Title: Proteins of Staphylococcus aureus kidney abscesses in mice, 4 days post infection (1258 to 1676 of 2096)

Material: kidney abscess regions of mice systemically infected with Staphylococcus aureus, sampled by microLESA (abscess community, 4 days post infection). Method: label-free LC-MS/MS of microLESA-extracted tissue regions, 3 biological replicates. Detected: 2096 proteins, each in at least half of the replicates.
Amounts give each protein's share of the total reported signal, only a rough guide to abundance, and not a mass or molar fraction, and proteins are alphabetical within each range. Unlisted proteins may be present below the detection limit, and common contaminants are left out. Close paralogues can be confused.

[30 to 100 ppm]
gene_name	protein	matched_species
Acat2	Acetyl-CoA acetyltransferase, cytosolic	Mus musculus
Actr1b	Beta-centractin	Mus musculus
Adss1	Adenylosuccinate synthetase isozyme 1	Mus musculus
Adss2	Adenylosuccinate synthetase isozyme 2	Mus musculus
Akr1c21	Aldo-keto reductase family 1 member C21	Mus musculus
Ap2b1	AP-2 complex subunit beta	Mus musculus
Apeh	Acylamino-acid-releasing enzyme	Mus musculus
Api5	Apoptosis inhibitor 5	Mus musculus
Apoo	MICOS complex subunit Mic26	Mus musculus
Apool	MICOS complex subunit Mic27	Mus musculus
Arhgap25	Rho GTPase-activating protein 25	Mus musculus
Arhgap30	Rho GTPase-activating protein 30	Mus musculus
Arl8a	ADP-ribosylation factor-like protein 8A	Mus musculus
Aspscr1	Tether containing UBX domain for GLUT4	Mus musculus
Atp6v1f	V-type proton ATPase subunit F	Mus musculus
Bdh2	Dehydrogenase/reductase SDR family member 6	Mus musculus
C1qb	Complement C1q subcomponent subunit B	Mus musculus
Cacybp	Calcyclin-binding protein	Mus musculus
Cars1	Cysteine--tRNA ligase, cytoplasmic	Mus musculus
Casp7	Caspase-7	Mus musculus
Cavin1	Caveolae-associated protein 1	Mus musculus
Cdh1	Cadherin-1	Mus musculus
Cdkn1b	Cyclin-dependent kinase inhibitor 1B	Mus musculus
Chordc1	Cysteine and histidine-rich domain-containing protein 1	Mus musculus
Ckmt1	Creatine kinase U-type, mitochondrial	Mus musculus
Clybl	Citramalyl-CoA lyase, mitochondrial	Mus musculus
Cpt2	Carnitine O-palmitoyltransferase 2, mitochondrial	Mus musculus
Csk	Tyrosine-protein kinase CSK	Mus musculus
Cyfip1	Cytoplasmic FMR1-interacting protein 1	Mus musculus
Ddx46	Probable ATP-dependent RNA helicase DDX46	Mus musculus
Dkc1	H/ACA ribonucleoprotein complex subunit DKC1	Mus musculus
Dpep1	Dipeptidase 1	Mus musculus
Dpp4	Dipeptidyl peptidase 4	Mus musculus
Dynll1	Dynein light chain 1, cytoplasmic	Mus musculus
Ech1	Delta(3,5)-Delta(2,4)-dienoyl-CoA isomerase, mitochondrial	Mus musculus
Erlin2	Erlin-2	Mus musculus
Etf1	Eukaryotic peptide chain release factor subunit 1	Mus musculus
Evi2b	Protein EVI2B	Mus musculus
Fabp4	Fatty acid-binding protein, adipocyte	Mus musculus
Farsa	Phenylalanine--tRNA ligase alpha subunit	Mus musculus
Fcgr1	High affinity immunoglobulin gamma Fc receptor I	Mus musculus
Galm	Galactose mutarotase	Mus musculus
Gclc	Glutamate--cysteine ligase catalytic subunit	Mus musculus
Gipc2	PDZ domain-containing protein GIPC2	Mus musculus
Gltp	Glycolipid transfer protein	Mus musculus
Glul	Glutamine synthetase	Mus musculus
Glyat	Glycine N-acyltransferase	Mus musculus
Gm2a	Ganglioside GM2 activator	Mus musculus
Gm973	Predicted gene 973	Mus musculus
Gns	N-acetylglucosamine-6-sulfatase	Mus musculus
Gys1	Glycogen [starch] synthase, muscle	Mus musculus
Hdac1/Hdac2	Histone deacetylase 1	Mus musculus
Hexb	Beta-hexosaminidase subunit beta	Mus musculus
Hibch	3-hydroxyisobutyryl-CoA hydrolase, mitochondrial	Mus musculus
Hnrnpul2	Heterogeneous nuclear ribonucleoprotein U-like protein 2	Mus musculus
Hsd17b10	3-hydroxyacyl-CoA dehydrogenase type-2	Mus musculus
Hsd17b11	Estradiol 17-beta-dehydrogenase 11	Mus musculus
hu	DNA-binding protein HU	Staphylococcus aureus
Ilk	Scaffold protein ILK	Mus musculus
Inpp5d	Phosphatidylinositol 3,4,5-trisphosphate 5-phosphatase 1	Mus musculus
Itga6	Integrin alpha-6	Mus musculus
Itih1	Inter-alpha-trypsin inhibitor heavy chain H1	Mus musculus
Khdrbs1	KH domain-containing, RNA-binding, signal transduction-associated protein 1	Mus musculus
Khk	Ketohexokinase	Mus musculus
Kpna4	Importin subunit alpha-3	Mus musculus
Lpcat2	Lysophosphatidylcholine acyltransferase 2	Mus musculus
Lrpprc	Leucine-rich PPR motif-containing protein, mitochondrial	Mus musculus
Luc7l	Putative RNA-binding protein Luc7-like 1	Mus musculus
Luc7l3	Luc7-like protein 3	Mus musculus
Map2k2	Dual specificity mitogen-activated protein kinase kinase 2	Mus musculus
Mars1	Methionine--tRNA ligase, cytoplasmic	Mus musculus
Mccc2	Methylcrotonoyl-CoA carboxylase beta chain, mitochondrial	Mus musculus
Metap2	Methionine aminopeptidase 2	Mus musculus
Mpp1	55 kDa erythrocyte membrane protein	Mus musculus
Mydgf	Myeloid-derived growth factor	Mus musculus
Myh10	Myosin-10	Mus musculus
Myo6	Unconventional myosin-VI	Mus musculus
Napa	Alpha-soluble NSF attachment protein	Mus musculus
Ndufa12	NADH dehydrogenase [ubiquinone] 1 alpha subcomplex subunit 12	Mus musculus
Ndufs3	NADH dehydrogenase [ubiquinone] iron-sulfur protein 3, mitochondrial	Mus musculus
Nid2	Nidogen-2	Mus musculus
Nqo1	NAD(P)H dehydrogenase [quinone] 1	Mus musculus
Nt5c3a	Cytosolic 5'-nucleotidase 3A	Mus musculus
Ogfr	Opioid growth factor receptor	Mus musculus
Ppm1b	Protein phosphatase 1B	Mus musculus
Ppp1r2	Protein phosphatase inhibitor 2	Mus musculus
Prep	Prolyl endopeptidase	Mus musculus
Prkaa1	5'-AMP-activated protein kinase catalytic subunit alpha-1	Mus musculus
Prkar1a	cAMP-dependent protein kinase type I-alpha regulatory subunit	Mus musculus
Prpf8	Pre-mRNA-processing-splicing factor 8	Mus musculus
Psat1	Phosphoserine aminotransferase	Mus musculus
Psmc3	26S proteasome regulatory subunit 6A	Mus musculus
Psmd1	26S proteasome non-ATPase regulatory subunit 1	Mus musculus
Pstpip1	Proline-serine-threonine phosphatase-interacting protein 1	Mus musculus
Ptpn12	Tyrosine-protein phosphatase non-receptor type 12	Mus musculus
Pxn	Paxillin	Mus musculus
Pym1	Partner of Y14 and mago	Mus musculus
Rbm25	RNA-binding protein 25	Mus musculus
Rbm3	RNA-binding protein 3	Mus musculus
Ripk3	Receptor-interacting serine/threonine-protein kinase 3	Mus musculus
Rnps1	RNA-binding protein with serine-rich domain 1	Mus musculus
Rpl29	Large ribosomal subunit protein eL29	Mus musculus
Rpl37a	Large ribosomal subunit protein eL43	Mus musculus
Rpl38	Large ribosomal subunit protein eL38	Mus musculus
RTRAF	RNA transcription, translation and transport factor protein	Mus musculus
Safb	Scaffold attachment factor B1	Mus musculus
Sart1	U4/U6.U5 tri-snRNP-associated protein 1	Mus musculus
Slc27a2	Long-chain fatty acid transport protein 2	Mus musculus
Smad2	Mothers against decapentaplegic homolog 2	Mus musculus
Smc2	Structural maintenance of chromosomes protein 2	Mus musculus
Srp68	Signal recognition particle subunit SRP68	Mus musculus
Ssr3	Translocon-associated protein subunit gamma	Mus musculus
Stat3	Signal transducer and activator of transcription 3	Mus musculus
Stim1	Stromal interaction molecule 1	Mus musculus
Stk10	Serine/threonine-protein kinase 10	Mus musculus
Stom	Stomatin	Mus musculus
Sugt1	Protein SGT1 homolog	Mus musculus
Synpo	Synaptopodin	Mus musculus
Tmsb15l	Thymosin beta 15b like	Mus musculus
Tom1	Target of Myb1 membrane trafficking protein	Mus musculus
Tra2b	Transformer-2 protein homolog beta	Mus musculus
Tst	Thiosulfate sulfurtransferase	Mus musculus
Uba2	SUMO-activating enzyme subunit 2	Mus musculus
Ube2k	Ubiquitin-conjugating enzyme E2 K	Mus musculus
Ubqln2	Ubiquilin-2	Mus musculus
Ubr4	E3 ubiquitin-protein ligase UBR4	Mus musculus
Upf1	Regulator of nonsense transcripts 1	Mus musculus
Usp14	Ubiquitin carboxyl-terminal hydrolase 14	Mus musculus
Usp9x	Ubiquitin carboxyl-terminal hydrolase 9X	Mus musculus
Vapa	Vesicle-associated membrane protein-associated protein A	Mus musculus
Vti1b	Vesicle transport through interaction with t-SNAREs homolog 1B	Mus musculus
Wars1	Tryptophan--tRNA ligase, cytoplasmic	Mus musculus
Wnk1	Serine/threonine-protein kinase WNK1	Mus musculus
Ythdf2	YTH domain-containing family protein 2	Mus musculus
Ythdf3	YTH domain-containing family protein 3	Mus musculus

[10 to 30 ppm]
symbol	name	matched_species
Aadat	Kynurenine/alpha-aminoadipate aminotransferase, mitochondrial	Mus musculus
Abce1	ATP-binding cassette sub-family E member 1	Mus musculus
Acad11	Acyl-CoA dehydrogenase family member 11	Mus musculus
Acp1	Low molecular weight phosphotyrosine protein phosphatase	Mus musculus
Adh5	Alcohol dehydrogenase class-3	Mus musculus
Adprh	ADP-ribosylhydrolase ARH1	Mus musculus
Aebp1	Adipocyte enhancer-binding protein 1	Mus musculus
Agfg1	Arf-GAP domain and FG repeat-containing protein 1	Mus musculus
Aimp1	Aminoacyl tRNA synthase complex-interacting multifunctional protein 1	Mus musculus
Aip	AH receptor-interacting protein	Mus musculus
Ak1	Adenylate kinase isoenzyme 1	Mus musculus
Aldh3b1	Aldehyde dehydrogenase family 3 member B1	Mus musculus
Ampd2	AMP deaminase 2	Mus musculus
Ap1b1	AP-1 complex subunit beta-1	Mus musculus
Ap3d1	AP-3 complex subunit delta-1	Mus musculus
Apmap	Adipocyte plasma membrane-associated protein	Mus musculus
App	Amyloid-beta precursor protein	Mus musculus
Arfgap1	ADP-ribosylation factor GTPase-activating protein 1	Mus musculus
Arfgap2	ADP-ribosylation factor GTPase-activating protein 2	Mus musculus
Arfgap3	ADP-ribosylation factor GTPase-activating protein 3	Mus musculus
Arpc5l	Actin-related protein 2/3 complex subunit 5-like protein	Mus musculus
Arpp19	cAMP-regulated phosphoprotein 19	Mus musculus
Atp2a3	Sarcoplasmic/endoplasmic reticulum calcium ATPase 3	Mus musculus
Atp2b1	Plasma membrane calcium-transporting ATPase 1	Mus musculus
Bag3	BAG family molecular chaperone regulator 3	Mus musculus
Bax	Apoptosis regulator BAX	Mus musculus
Bid	BH3-interacting domain death agonist	Mus musculus
Bpgm	Bisphosphoglycerate mutase	Mus musculus
Bub3	Mitotic checkpoint protein BUB3	Mus musculus
Cad	Multifunctional protein CAD	Mus musculus
Camk2g	Calcium/calmodulin-dependent protein kinase II gamma	Mus musculus
Cbfb	Core-binding factor subunit beta	Mus musculus
Cbx5	Chromobox protein homolog 5	Mus musculus
Ccdc124	Coiled-coil domain-containing protein 124	Mus musculus
Ccdc6	Coiled-coil domain-containing protein 6	Mus musculus
Cdc42ep4	Cdc42 effector protein 4	Mus musculus
Cdkn2aip	CDKN2A-interacting protein	Mus musculus
Ces2c	Acylcarnitine hydrolase	Mus musculus
Cfi	Complement factor I	Mus musculus
Cfl2	Cofilin-2	Mus musculus
Chp1	Calcineurin B homologous protein 1	Mus musculus
Ckap5	Cytoskeleton-associated protein 5	Mus musculus
Clmn	Calmin	Mus musculus
Clptm1	Putative lipid scramblase CLPTM1	Mus musculus
Cmpk2	UMP-CMP kinase 2, mitochondrial	Mus musculus
Cobll1	Cordon-bleu protein-like 1	Mus musculus
Col14a1	Collagen alpha-1(XIV) chain	Mus musculus
Colgalt1	Procollagen galactosyltransferase 1	Mus musculus
Cops3	COP9 signalosome complex subunit 3	Mus musculus
Cpt1a	Carnitine O-palmitoyltransferase 1, liver isoform	Mus musculus
Crk	Adapter molecule crk	Mus musculus
Crkl	Crk-like protein	Mus musculus
Cth	Cystathionine gamma-lyase	Mus musculus
Dazap1	DAZ-associated protein 1	Mus musculus
Dcn	Decorin	Mus musculus
Dcxr	L-xylulose reductase	Mus musculus
Ddah2	Putative hydrolase DDAH2	Mus musculus
Denr	Density-regulated protein	Mus musculus
Dhrs1	Dehydrogenase/reductase SDR family member 1	Mus musculus
Dlg1	Disks large homolog 1	Mus musculus
Dnaja2	DnaJ homolog subfamily A member 2	Mus musculus
Dnajc9	DnaJ homolog subfamily C member 9	Mus musculus
Dnmt1	DNA (cytosine-5)-methyltransferase 1	Mus musculus
Dr1	Protein Dr1	Mus musculus
Dtd1	D-aminoacyl-tRNA deacylase 1	Mus musculus
Edc4	Enhancer of mRNA-decapping protein 4	Mus musculus
Eif1ax/Eif1a	Eukaryotic translation initiation factor 1A, X-chromosomal	Mus musculus
Eif3d	Eukaryotic translation initiation factor 3 subunit D	Mus musculus
Eif3f	Eukaryotic translation initiation factor 3 subunit F	Mus musculus
Eif4a2	Eukaryotic initiation factor 4A-II	Mus musculus
Eif4g3	Eukaryotic translation initiation factor 4 gamma, 3	Mus musculus
Elob	Elongin-B	Mus musculus
Eloc	Elongin-C	Mus musculus
Eml2	Echinoderm microtubule-associated protein-like 2	Mus musculus
Epb41l1	Band 4.1-like protein 1	Mus musculus
Eps8l2	Epidermal growth factor receptor kinase substrate 8-like protein 2	Mus musculus
F2	Prothrombin	Mus musculus
Faf1	FAS-associated factor 1	Mus musculus
Faf2	FAS-associated factor 2	Mus musculus
Fam98b	Protein FAM98B	Mus musculus
Farp1	FERM, ARHGEF and pleckstrin domain-containing protein 1	Mus musculus
Farsb	Phenylalanine--tRNA ligase beta subunit	Mus musculus
Fasn	Fatty acid synthase	Mus musculus
Fen1	Flap endonuclease 1	Mus musculus
Fermt2	Fermitin family homolog 2	Mus musculus
Fip1l1	Pre-mRNA 3'-end-processing factor FIP1	Mus musculus
Fkbp5	Peptidyl-prolyl cis-trans isomerase FKBP5	Mus musculus
Fmo1	Flavin-containing monooxygenase 1	Mus musculus
Fxr1	RNA-binding protein FXR1	Mus musculus
Gak	Cyclin-G-associated kinase	Mus musculus
Gatad2a	Transcriptional repressor p66 alpha	Mus musculus
Gatm	Glycine amidinotransferase, mitochondrial	Mus musculus
Gcdh	Glutaryl-CoA dehydrogenase, mitochondrial	Mus musculus
Gclm	Glutamate--cysteine ligase regulatory subunit	Mus musculus
Gcn1	Stalled ribosome sensor GCN1	Mus musculus
Glrx5	Glutaredoxin-related protein 5, mitochondrial	Mus musculus
Gmppa	Mannose-1-phosphate guanylyltransferase regulatory subunit alpha	Mus musculus
Gnas	Guanine nucleotide-binding protein G(s) subunit alpha isoforms short	Mus musculus
Gosr1	Golgi SNAP receptor complex member 1	Mus musculus
Grpel1	GrpE protein homolog 1, mitochondrial	Mus musculus
Gss	Glutathione synthetase	Mus musculus
Gusb	Beta-glucuronidase	Mus musculus
Hint2	Adenosine 5'-monophosphoramidase HINT2	Mus musculus
Hk2	Hexokinase-2	Mus musculus
Hmgn5	High mobility group nucleosome-binding domain-containing protein 5	Mus musculus
Hmox2	Heme oxygenase 2	Mus musculus
Hnrnph3	Heterogeneous nuclear ribonucleoprotein H3	Mus musculus
Hnrnpul1	Heterogeneous nuclear ribonucleoprotein U-like protein 1	Mus musculus
Hprt1	Hypoxanthine-guanine phosphoribosyltransferase	Mus musculus
Hspa4l	Heat shock 70 kDa protein 4L	Mus musculus
Htatsf1	17S U2 SnRNP complex component HTATSF1	Mus musculus
Ifi204	Interferon-activable protein 204	Mus musculus
Impa2	Inositol monophosphatase 2	Mus musculus
Isoc1	Isochorismatase domain-containing protein 1	Mus musculus
Itgb2l	Integrin beta-2-like protein	Mus musculus
Jpt1	Jupiter microtubule associated homolog 1	Mus musculus
Junb	Transcription factor JunB	Mus musculus
Kgd4	Alpha-ketoglutarate dehydrogenase component 4	Mus musculus
Krt20	Keratin, type I cytoskeletal 20	Mus musculus
Ktn1	Kinectin	Mus musculus
Lactb2	Endoribonuclease LACTB2	Mus musculus
Lars1	Leucine--tRNA ligase, cytoplasmic	Mus musculus
Lman2	Vesicular integral-membrane protein VIP36	Mus musculus
Lrg1	Leucine-rich HEV glycoprotein	Mus musculus
Lrrc47	Leucine-rich repeat-containing protein 47	Mus musculus
lukS-PV	Gamma-hemolysin subunit A	Staphylococcus aureus
M6pr	Cation-dependent mannose-6-phosphate receptor	Mus musculus
Map2k4	Dual specificity mitogen-activated protein kinase kinase 4	Mus musculus
Mavs	Mitochondrial antiviral-signaling protein	Mus musculus
Mcm3	DNA replication licensing factor MCM3	Mus musculus
Mcm6	DNA replication licensing factor MCM6	Mus musculus
Mcm7	DNA replication licensing factor MCM7	Mus musculus
Me2	NAD-dependent malic enzyme, mitochondrial	Mus musculus
Mia2	Melanoma inhibitory activity protein 2	Mus musculus
Mia3	Transport and Golgi organization protein 1 homolog	Mus musculus
Mical1	[F-actin]-monooxygenase MICAL1	Mus musculus
Mmp8	Neutrophil collagenase	Mus musculus
Mmut	Methylmalonyl-CoA mutase, mitochondrial	Mus musculus
Myl10	Myosin, light chain 10, regulatory	Mus musculus
Nars1	Asparagine--tRNA ligase, cytoplasmic	Mus musculus
Nceh1	Neutral cholesterol ester hydrolase 1	Mus musculus
Ndrg2	Protein NDRG2	Mus musculus
Ndufa6	NADH dehydrogenase [ubiquinone] 1 alpha subcomplex subunit 6	Mus musculus
Ndufb5	NADH dehydrogenase [ubiquinone] 1 beta subcomplex subunit 5, mitochondrial	Mus musculus
Ndufb6	NADH dehydrogenase [ubiquinone] 1 beta subcomplex subunit 6	Mus musculus
Ndufv1	NADH dehydrogenase [ubiquinone] flavoprotein 1, mitochondrial	Mus musculus
Ndufv3	NADH:ubiquinone oxidoreductase core subunit V3	Mus musculus
Nfkb2	Nuclear factor NF-kappa-B p100 subunit	Mus musculus
Nifk	MKI67 FHA domain-interacting nucleolar phosphoprotein	Mus musculus
Nop16	Nucleolar protein 16	Mus musculus
Nop2	28S rRNA (cytosine-C(5))-methyltransferase	Mus musculus
Nqo2	Ribosyldihydronicotinamide dehydrogenase [quinone]	Mus musculus
Nrdc	Nardilysin	Mus musculus
Nudt19	Acyl-coenzyme A diphosphatase NUDT19	Mus musculus
Nup153	Nuclear pore complex protein Nup153	Mus musculus
Ociad1	OCIA domain-containing protein 1	Mus musculus
Ogt	UDP-N-acetylglucosamine--peptide N-acetylglucosaminyltransferase 110 kDa subunit	Mus musculus
Oplah	5-oxoprolinase	Mus musculus
Osbpl8	Oxysterol-binding protein-related protein 8	Mus musculus
Otub1	Ubiquitin thioesterase OTUB1	Mus musculus
Pabpn1	Polyadenylate-binding protein 2	Mus musculus
Pag1	Phosphoprotein associated with glycosphingolipid-enriched microdomains 1	Mus musculus
Pak1	Serine/threonine-protein kinase PAK 1	Mus musculus
Pals2	Protein PALS2	Mus musculus
Papss2	Bifunctional 3'-phosphoadenosine 5'-phosphosulfate synthase 2	Mus musculus
Pck1	Phosphoenolpyruvate carboxykinase, cytosolic [GTP]	Mus musculus
Pdlim1	PDZ and LIM domain protein 1	Mus musculus
Pdlim7	PDZ and LIM domain protein 7	Mus musculus
Pea15	Astrocytic phosphoprotein PEA-15	Mus musculus
Pepd	Xaa-Pro dipeptidase	Mus musculus
Pfkfb3	6-phosphofructo-2-kinase/fructose-2,6-biphosphatase 3	Mus musculus
Pip4k2b	Phosphatidylinositol 5-phosphate 4-kinase type-2 beta	Mus musculus
Pklr	Pyruvate kinase PKLR	Mus musculus
Pla2g7	Platelet-activating factor acetylhydrolase	Mus musculus
Plpbp	Pyridoxal phosphate homeostasis protein	Mus musculus
Pmm2	Phosphomannomutase 2	Mus musculus
Pnn	Pinin	Mus musculus
Por	NADPH--cytochrome P450 reductase	Mus musculus
Ppp1r21	Protein phosphatase 1 regulatory subunit 21	Mus musculus
Ppp1r7	Protein phosphatase 1 regulatory subunit 7	Mus musculus
Ppp2ca/Ppp2cb	Serine/threonine-protein phosphatase 2A catalytic subunit alpha isoform	Mus musculus
Ppp2r5a	Serine/threonine-protein phosphatase 2A 56 kDa regulatory subunit alpha isoform	Mus musculus
Ppp4r2	Serine/threonine-protein phosphatase 4 regulatory subunit 2	Mus musculus
Prmt1	Protein arginine N-methyltransferase 1	Mus musculus
Prpf31	U4/U6 small nuclear ribonucleoprotein Prp31	Mus musculus
Prpf38a	Pre-mRNA-splicing factor 38A	Mus musculus
Prps2/Prps1	Ribose-phosphate pyrophosphokinase 2	Mus musculus
Psmd7	26S proteasome non-ATPase regulatory subunit 7	Mus musculus
Psme3ip1	PSME3-interacting protein	Mus musculus
Pycr3	Pyrroline-5-carboxylate reductase 3	Mus musculus
Pygb	Glycogen phosphorylase, brain form	Mus musculus
Q6PIU9	Uncharacterized protein FLJ45252 homolog	Mus musculus
Q9D937	Uncharacterized protein C11orf98 homolog	Mus musculus
Rab11fip1	Rab11 family-interacting protein 1	Mus musculus
Rab21	Ras-related protein Rab-21	Mus musculus
Rab5a	Ras-related protein Rab-5A	Mus musculus
Rbbp7	Histone-binding protein RBBP7	Mus musculus
Rbm10	RNA-binding protein 10	Mus musculus
Rcc1	Regulator of chromosome condensation	Mus musculus
Rhoa	Transforming protein RhoA	Mus musculus
Rigi	Antiviral innate immune response receptor RIG-I	Mus musculus
Ripor2	Rho family-interacting cell polarization regulator 2	Mus musculus
Rpl10	Large ribosomal subunit protein uL16	Mus musculus
Rpl32	Large ribosomal subunit protein eL32	Mus musculus
Rps6ka1/Rps6ka2	Ribosomal protein S6 kinase alpha-1	Mus musculus
Rrm1	Ribonucleoside-diphosphate reductase large subunit	Mus musculus
Rtcb	RNA-splicing ligase RtcB homolog	Mus musculus
Sacm1l	Phosphatidylinositol-3-phosphatase SAC1	Mus musculus
SAUSA300_1656	Putative universal stress protein SAUSA300_1656	Staphylococcus aureus
Scamp3	Secretory carrier-associated membrane protein 3	Mus musculus
Scrn2	Secernin-2	Mus musculus
Sdf2l1	Stromal cell-derived factor 2-like protein 1	Mus musculus
Sdhb	Succinate dehydrogenase [ubiquinone] iron-sulfur subunit, mitochondrial	Mus musculus
Sec16a	Protein transport protein Sec16A	Mus musculus
Sec23ip	SEC23-interacting protein	Mus musculus
Sec24c	SEC24 homolog C, COPII coat complex component	Mus musculus
Selenos	Selenoprotein S	Mus musculus
Septin5	Septin-5	Mus musculus
Septin6	Septin-6	Mus musculus
Serpinb9	Leukocyte elastase inhibitor	Mus musculus
Sfxn3	Sideroflexin-3	Mus musculus
Sh3bp1	SH3 domain-binding protein 1	Mus musculus
Sh3d19	SH3 domain-containing protein 19	Mus musculus
Shmt1	Serine hydroxymethyltransferase, cytosolic	Mus musculus
Shtn1	Shootin-1	Mus musculus
Slc39a7	Zinc transporter SLC39A7	Mus musculus
Slc4a1	Band 3 anion transport protein	Mus musculus
Sltm	SAFB-like transcription modulator	Mus musculus
Smap2	Stromal membrane-associated protein 2	Mus musculus
Smarca4	SWI/SNF-related matrix-associated actin-dependent regulator of chromatin subfamily A member 4	Mus musculus
Snap29	Synaptosomal-associated protein 29	Mus musculus
Snca	Alpha-synuclein	Mus musculus
Sncg	Gamma-synuclein	Mus musculus
Snrnp200	U5 small nuclear ribonucleoprotein 200 kDa helicase	Mus musculus
Snrpd1	Small nuclear ribonucleoprotein Sm D1	Mus musculus
Snw1	SNW domain-containing protein 1	Mus musculus
Snx4	Sorting nexin-4	Mus musculus
Snx9	Sorting nexin-9	Mus musculus
Sorbs3	Vinexin	Mus musculus
Sp110	Sp110 nuclear body protein	Mus musculus
Spag9	C-Jun-amino-terminal kinase-interacting protein 4	Mus musculus
Sqstm1	Sequestosome-1	Mus musculus
Sra1	Steroid receptor RNA activator 1	Mus musculus
Srp54	Signal recognition particle subunit SRP54	Mus musculus
Srpra	Signal recognition particle receptor subunit alpha	Mus musculus
Srsf10	Serine/arginine-rich splicing factor 10	Mus musculus
Srsf5	Serine/arginine-rich splicing factor 5	Mus musculus
Srsf9	Serine/arginine-rich splicing factor 9	Mus musculus
Stk26/Stk25	Serine/threonine-protein kinase 26	Mus musculus
Strap	Serine-threonine kinase receptor-associated protein	Mus musculus
Strn	Striatin	Mus musculus
Strn3	Striatin-3	Mus musculus
Stx5	Syntaxin-5	Mus musculus
Sumo3	Small ubiquitin-related modifier 3	Mus musculus
Tacc2	Transforming, acidic coiled-coil containing protein 2	Mus musculus
Tap1	Antigen peptide transporter 1	Mus musculus
Tap2	Antigen peptide transporter 2	Mus musculus
Tars1	Threonine--tRNA ligase 1, cytoplasmic	Mus musculus
Tfg	TFG protein	Mus musculus
Thbs1	Thrombospondin-1	Mus musculus
Timm44	Mitochondrial import inner membrane translocase subunit TIM44	Mus musculus
Timm8b	Mitochondrial import inner membrane translocase subunit Tim8 B	Mus musculus
Tmt1a	Thiol methyltransferase 1A1	Mus musculus
Tmx4	Thioredoxin-related transmembrane protein 4	Mus musculus
Tnpo1	Transportin-1	Mus musculus
Top2a	DNA topoisomerase 2-alpha	Mus musculus
Trim25	E3 ubiquitin/ISG15 ligase TRIM25	Mus musculus
Trir	Telomerase RNA component interacting RNase	Mus musculus
Tsc22d4	TSC22 domain family protein 4	Mus musculus
Ttr	Transthyretin	Mus musculus
Txndc12	Thioredoxin domain-containing protein 12	Mus musculus
Txndc5	Thioredoxin domain-containing protein 5	Mus musculus
U2af1	Splicing factor U2AF 35 kDa subunit	Mus musculus
Ube2l3	Ubiquitin-conjugating enzyme E2 L3	Mus musculus
Uchl3/Uchl4	Ubiquitin carboxyl-terminal hydrolase isozyme L3	Mus musculus
Uchl5	Ubiquitin carboxyl-terminal hydrolase isozyme L5	Mus musculus
Umod	Uromodulin	Mus musculus
Usp47	Ubiquitin carboxyl-terminal hydrolase 47	Mus musculus
Utrn	Utrophin	Mus musculus
Vac14	Protein VAC14 homolog	Mus musculus
Vdac3	Non-selective voltage-gated ion channel VDAC3	Mus musculus
Xpo1	Exportin-1	Mus musculus
Xylb	Xylulose kinase	Mus musculus
Ylpm1	YLP motif-containing protein 1	Mus musculus